**Limiting CO2-inducible protein B/C beta carbonyic anhydrase domain-containing protein (THAPSDRAFT_bd1766), Thalassiosira pseudonana**

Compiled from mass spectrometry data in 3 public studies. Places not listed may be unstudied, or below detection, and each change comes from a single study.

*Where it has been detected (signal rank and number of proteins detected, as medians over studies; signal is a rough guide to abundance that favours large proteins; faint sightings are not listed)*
cultured cells	#320 of 2700 (3 studies, 150 to 980)

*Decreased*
high pCO2 low pH vs low pCO2 low pH [Thalassiosira pseudonana CCMP1335 cell cultures grown in pH-stat]: 5.9-fold (n=4)
high pCO2 low pH vs low pCO2 high pH [Thalassiosira pseudonana CCMP1335 cell cultures grown in pH-stat]: 5.9-fold (n=4)